ATL1 (Atlastin-1), Homo sapiens [Q8WXF7] (entries 1 to 195 of 390)

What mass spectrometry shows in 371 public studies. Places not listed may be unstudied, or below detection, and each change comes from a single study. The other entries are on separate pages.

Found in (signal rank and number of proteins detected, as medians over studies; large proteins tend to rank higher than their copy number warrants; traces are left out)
premotor cortex [#210 of 3700 (1 study)]
temporal cortex [#290 of 4800 (2 studies, 180 to 410)]
prefrontal cortex [#320 of 5000 (2 studies, 280 to 350)]
cerebral cortex [#410 of 5500 (5 studies, 360 to 630)]
iPSC-derived neural cells [#580 of 8300 (1 study)]
brainstem [#420 of 4000 (1 study)]
CA1 region of hippocampus [#480 of 5300 (1 study)]
entorhinal cortex [#470 of 4800 (1 study)]
perirhinal cortex [#500 of 4900 (1 study)]
dentate gyrus [#560 of 4900 (1 study)]
NCI-H660 cells [#970 of 9500 (1 study)]
hippocampus [#660 of 4100 (4 studies, 580 to 780)]
iPSC-derived dopaminergic neurons [#1000 of 8800 (1 study)]
substantia nigra [#640 of 3200 (4 studies, 610 to 820)]
white matter [#510 of 2000 (6 studies, 250 to 930)]
dorsolateral prefrontal cortex [#610 of 2800 (1 study)]
brain [#790 of 4700 (5 studies, 620 to 1200)]
cortical organoids [#830 of 4900 (4 studies, 660 to 990)]
SaOS-2 cells [#1100 of 7000 (1 study)]
olfactory bulb [#710 of 3000 (2 studies, 430 to 990)]
cerebellum [#800 of 3700 (5 studies, 460 to 1700)]
neurons [#1000 of 5800 (1 study)]
temporal lobe [#870 of 3800 (1 study)]
frontal cortex [#840 of 3500 (6 studies, 400 to 1200)]
middle temporal gyrus [#840 of 3200 (1 study)]
Hs 578T cells [#1200 of 5800 (1 study)]
iPSC-derived neurons [#1300 of 6900 (5 studies, 1000 to 3400)]
double-positive cells [#1200 of 5800 (1 study)]
iPSC-derived midbrain dopaminergic neurons [#1300 of 6800 (2 studies, 910 to 1700)]
iPSC-derived neuronal cells [#1400 of 7600 (1 study)]
sensorimotor cortex [#900 of 3200 (1 study)]
motor cortex [#880 of 3000 (1 study)]
amygdala [#680 of 1700 (1 study)]
midbrain organoids [#1100 of 4400 (2 studies, 600 to 1600)]
Purkinje cells [#960 of 3400 (1 study)]
COR-L24 cells [#1600 of 8500 (1 study)]
iPSC-derived astrocytes (Homo sapiens with JC polyomavirus) [#1500 of 7600 (1 study)]
platelets [#1000 of 3100 (5 studies, 840 to 1400)]
NB1 cells [#1600 of 8300 (2 studies, 860 to 2400)]
occipital cortex [#1100 of 3800 (1 study)]
paraganglioma [#1100 of 3500 (1 study)]
parietal cortex [#1100 of 3700 (1 study)]
cerebellar cortex [#730 of 1500 (1 study)]
pluripotent stem cell-derived neurons [#1200 of 4100 (1 study)]
fibroblasts (Homo sapiens with Murine respirovirus) [#1600 of 7300 (1 study)]
differentiated neurons [#1100 of 3200 (1 study)]
fibroblasts (Homo sapiens with Human betaherpesvirus 5) [#1600 of 6900 (1 study)]
blood platelets [#1000 of 2600 (4 studies, 580 to 1000)]
iPSC-derived cortical neurons [#1500 of 5500 (2 studies, 490 to 2400)]
nasal mucosa [#1300 of 4000 (1 study)]
Merkel cell carcinoma xenograft tumor (Homo sapiens with Mus musculus) [#2100 of 11000 (1 study)]
medulloblastoma [#1800 of 7700 (2 studies, 1500 to 2100)]
MRC-5 cells (Homo sapiens with Simian adenovirus Y25 with Severe acute respiratory syndrome coronavirus 2) [#1600 of 5900 (1 study)]
ERα-CALUX cells [#1400 of 4700 (1 study)]
MAST109 cells [#2000 of 8700 (1 study)]
telencephalic organoids [#1700 of 5900 (1 study)]
Mast97 cells [#2000 of 8700 (1 study)]
valve interstitial cells [#1900 of 7600 (1 study)]
induced neurons [#1800 of 6700 (4 studies, 710 to 2400)]
A-498 cells [#1900 of 7400 (1 study)]
craniopharyngioma [#1300 of 3600 (1 study)]
occipital artery [#1500 of 4200 (1 study)]
hippocampal graft (Homo sapiens with Mus musculus) [#2000 of 7600 (1 study)]
neural progenitor cells [#2000 of 7300 (3 studies, 1800 to 3900)]
medulloblastoma tumor [#2100 of 8300 (1 study)]
KCNR cells [#2200 of 8700 (1 study)]
WaGa cells (Homo sapiens with Merkel cell polyomavirus) [#1600 of 4200 (1 study)]
astrocytes [#1800 of 5600 (1 study)]
glioblastoma stem cells [#1200 of 2500 (1 study)]
WI-38 cells [#1200 of 2500 (1 study)]
prostate cancer organoids [#2100 of 7100 (1 study)]
GSC456 glioblastoma stem cells [#2100 of 7000 (1 study)]
meninges [#1300 of 2400 (1 study)]
high-grade glioma [#1800 of 4600 (1 study)]
fibroblasts [#2300 of 7300 (3 studies, 1700 to 3500)]
temporal artery [#1700 of 4200 (1 study)]
SK-N-BE(2) cells (Homo sapiens with Human alphaherpesvirus 3) [#2000 of 5600 (1 study)]
organotypic epidermis [#2200 of 6700 (1 study)]
LGG275 astrocytoma cells [#2000 of 5300 (1 study)]
hepatic stellate cells [#2200 of 6400 (1 study)]
testis [#2100 of 5700 (1 study)]
iPSC-derived astrocytes [#2300 of 6800 (4 studies, 1400 to 3900)]
trigeminal ganglion [#1300 of 2300 (1 study)]
osteoblasts [#2400 of 7100 (1 study)]
pleura [#2100 of 5500 (1 study)]
cerebral organoids [#2300 of 6500 (6 studies, 510 to 3800)]
pheochromocytoma cells [#1700 of 3600 (1 study)]
synovial fibroblasts [#2200 of 6000 (1 study)]
MRC-5 cells [#2000 of 4700 (2 studies, 1600 to 2400)]
glioblastoma tumor [#1600 of 3100 (1 study)]
HFFF-TERT fibroblasts (Homo sapiens with Human betaherpesvirus 5) [#2400 of 7000 (2 studies, 1900 to 2900)]
GAMG cells [#2400 of 6600 (1 study)]
bile duct [#2000 of 4600 (1 study)]
glioma stem cells [#2500 of 7000 (3 studies, 2200 to 3500)]
glioblastoma cells [#2500 of 6800 (4 studies, 1200 to 2800)]
HFFF-TERT fibroblasts [#2500 of 6900 (2 studies)]
soleus muscle [#2300 of 5800 (1 study)]
cervical squamous cell carcinoma cells [#2400 of 6300 (1 study)]
peripheral blood mononuclear cells [#2500 of 6500 (2 studies, 2400 to 2500)]
pancreatic neuroendocrine neoplasm [#2600 of 7000 (1 study)]
HFFF-TERT fibroblasts (Homo sapiens with Vaccinia virus) [#2600 of 6900 (2 studies, 2500 to 2700)]
neuroblastoma cells [#1900 of 3800 (1 study)]
neural stem cells [#2900 of 8400 (2 studies, 1700 to 4000)]
frontal lobe [#1700 of 2900 (1 study)]
bone marrow mesenchymal stromal cells [#2200 of 4800 (2 studies, 1900 to 2600)]
SiHa cells (Homo sapiens with Human papillomavirus type 16) [#2000 of 3900 (1 study)]
synovial membrane [#2700 of 7000 (1 study)]
BE(2)-C cells [#2400 of 5400 (2 studies, 1800 to 3000)]
SH-SY5Y cells [#2800 of 7300 (14 studies, middle half 2000 to 3600)]
sperm [#2300 of 5000 (3 studies, 2200 to 3300)]
PeTa cells [#2000 of 3700 (1 study)]
cortical plate [#1700 of 2600 (1 study)]
SK-N-BE(2) cells [#2700 of 6600 (2 studies, 2200 to 3100)]
astrocytes (Homo sapiens with Severe acute respiratory syndrome coronavirus 2) [#2500 of 5600 (1 study)]
neuroepithelial stem cells [#1900 of 3200 (1 study)]
astrocytes (Homo sapiens with Human immunodeficiency virus 1 with Severe acute respiratory syndrome coronavirus 2) [#2500 of 5600 (1 study)]
HFFF-TERT fibroblasts (Homo sapiens with human cytomegalovirus) [#2900 of 7300 (1 study)]
skin fibroblasts [#2100 of 3800 (3 studies, 1500 to 3800)]
pancreas [#2800 of 6400 (3 studies, 2500 to 4300)]
NBL-S cells [#2200 of 3900 (1 study)]
Tig120 fibroblasts [#2100 of 3500 (1 study)]
prostate tumor orthograft (Homo sapiens with Mus musculus) [#2000 of 3100 (1 study)]
differentiated neural progenitor cells [#2700 of 5900 (1 study)]
brain organoids (Homo sapiens with Oropouche virus) [#2600 of 5200 (1 study)]
HFF-1 cells (Homo sapiens with Human betaherpesvirus 5) [#2500 of 5100 (1 study)]
coronary artery smooth muscle cells [#2300 of 4000 (1 study)]
LX-2 cells [#3100 of 7300 (2 studies, 2700 to 3400)]
medulla oblongata [#2000 of 2900 (1 study)]
U2OS cells [#3100 of 7000 (8 studies, middle half 2600 to 3900)]
colon submucosa/wall [#2000 of 3000 (1 study)]
lung [#3400 of 8800 (3 studies, 3400 to 5700)]
foreskin fibroblasts [#3100 of 7200 (1 study)]
skin-derived mast cells [#2400 of 4100 (1 study)]
blood [#2200 of 3400 (1 study)]
cultured adipocytes [#2900 of 6000 (1 study)]
articular chondrocytes [#3200 of 7200 (1 study)]
HFF-1 cells [#3200 of 7200 (2 studies, 3000 to 3400)]
cultured breast cell line [#3200 of 6900 (1 study)]
MCF10A cells [#3500 of 7800 (2 studies, 1800 to 5200)]
SCaBER cells [#2900 of 5400 (1 study)]
monocyte-derived mature dendritic cells [#2400 of 3800 (1 study)]
head and neck squamous cell carcinoma tumor [#3800 of 9200 (1 study)]
melanoma [#3400 of 7300 (1 study)]
A673 cells [#3100 of 5900 (2 studies, 2500 to 3700)]
diffuse intrinsic pontine glioma cells [#2600 of 4100 (1 study)]
aortic valve [#2500 of 3800 (1 study)]
HAP1 cells [#3600 of 7200 (6 studies, 2000 to 4600)]
SK-MEL-28 cells [#4400 of 11000 (1 study)]
dermal fibroblasts [#3200 of 5800 (6 studies, 1200 to 5400)]
EBC-1 cells [#3500 of 7100 (1 study)]
MDA-MB-231 cells [#3600 of 7000 (9 studies, middle half 2500 to 5200)]
BT-549 cells [#3600 of 7200 (2 studies, 2500 to 4800)]
mesenchymal stem cells [#3600 of 6900 (2 studies, 3300 to 3800)]
skin tumor [#3500 of 6500 (1 study)]
N/TERT-1 keratinocytes [#3600 of 6900 (1 study)]
urinary bladder [#3000 of 4600 (1 study)]
pancreatic tumor [#4000 of 8200 (2 studies, 2500 to 5500)]
VCaP cells [#3700 of 7100 (1 study)]
mesangial cells [#3700 of 6800 (1 study)]
1321N1 cells [#4700 of 11000 (1 study)]
embryonic stem cells [#4400 of 9300 (2 studies, 3000 to 5700)]
jejunal enterocytes [#3600 of 6200 (1 study)]
gingival fibroblasts (Homo sapiens with Human alphaherpesvirus 1) [#3300 of 5200 (1 study)]
SW480 cells [#4100 of 7900 (5 studies, 3300 to 4500)]
osteosarcoma cells [#3900 of 7100 (1 study)]
Flp-In T-REx 293 cells [#4300 of 8300 (1 study)]
SW620 cells [#3900 of 6800 (3 studies, 3200 to 4000)]
iPSC-derived endothelial cells [#3900 of 6700 (1 study)]
induced pluripotent stem cells [#4000 of 7300 (6 studies, 3300 to 5000)]
fibroblasts (Homo sapiens with human cytomegalovirus) [#3900 of 6600 (1 study)]
bone marrow mesenchymal stem cells [#4000 of 7100 (1 study)]
Ishikawa cells [#3900 of 6800 (1 study)]
breast tumor [#3900 of 6700 (1 study)]
liver [#3800 of 6300 (2 studies, 2700 to 4800)]
A549 cells (Homo sapiens with Human adenovirus C serotype 5) [#3600 of 5600 (1 study)]
embryoid bodies [#4200 of 7200 (1 study)]
HFFF2 cells (Homo sapiens with Human betaherpesvirus 5) [#4000 of 6800 (1 study)]
U251 cells [#3600 of 5400 (1 study)]
HEK293 Flp-In cells [#4500 of 8400 (1 study)]
pancreatic stroma [#3700 of 5300 (1 study)]
mobilized peripheral blood CD34+ cells [#4600 of 8300 (1 study)]
giant cell tumor of bone cells [#4200 of 7000 (1 study)]
HFFF2 cells [#4200 of 6700 (1 study)]
GP2d cells [#4200 of 6700 (1 study)]
PC-3 cells [#4700 of 8300 (2 studies, 4200 to 5100)]
proximal tubular epithelial cells [#4100 of 6400 (1 study)]
TT cells [#4600 of 8100 (1 study)]
ME-1 cells [#3900 of 5800 (1 study)]
U-87 MG cells [#4500 of 7400 (3 studies, 1300 to 4600)]
jejunal mucosa [#4200 of 6400 (1 study)]
A549 cells (Homo sapiens with Influenza A virus) [#5000 of 8800 (2 studies, 3700 to 6300)]
breast [#4100 of 5900 (1 study)]
T47D cells [#4400 of 6900 (1 study)]
LM2 cells [#4600 of 7400 (1 study)]
HEK293 cells [#4600 of 7200 (9 studies, middle half 4100 to 4900)]